== COX1 (Cytochrome c oxidase subunit 1), Homo sapiens ==

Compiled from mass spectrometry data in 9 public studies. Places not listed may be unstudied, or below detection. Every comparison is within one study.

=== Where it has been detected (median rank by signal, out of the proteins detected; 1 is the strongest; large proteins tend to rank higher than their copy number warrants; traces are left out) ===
prostate tumor orthograft (Homo sapiens with Mus musculus) | #1100 of 2700 (1 study)
organotypic epidermis | #2300 of 6700 (1 study)
meninges | #1500 of 2400 (1 study)
breast | #3000 of 7300 (1 study)
craniopharyngioma | #3500 of 5300 (1 study)
HEK293T cells | #4800 of 8100 (1 study)

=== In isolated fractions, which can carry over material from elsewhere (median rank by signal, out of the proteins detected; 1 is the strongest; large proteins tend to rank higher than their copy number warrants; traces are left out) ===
glomerulus, cellular fraction | #590 of 2300 (1 study)

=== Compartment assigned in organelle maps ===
mitochondrion | HEK293 cells

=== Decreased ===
formalin-fixed paraffin-embedded pancreas tissue from people; pancreatoblastoma vs normal: 2.2x (n=9)